== Chlorocebus sabaeus Zinc finger MYM-type containing 3 (ZMYM3) [A0A0D9RG67] ==

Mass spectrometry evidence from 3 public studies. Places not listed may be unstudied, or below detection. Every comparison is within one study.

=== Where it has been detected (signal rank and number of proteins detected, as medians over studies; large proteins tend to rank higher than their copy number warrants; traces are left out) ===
• COS-7 cells  no. 2400 of 7900 (1 study)
• Vero E6 cells  no. 2100 of 5100 (2 studies, 2000 to 2200)
• Vero E6 cells (Chlorocebus sabaeus with Severe acute respiratory syndrome coronavirus 2)  no. 2500 of 5200 (2 studies, 2500 to 2600)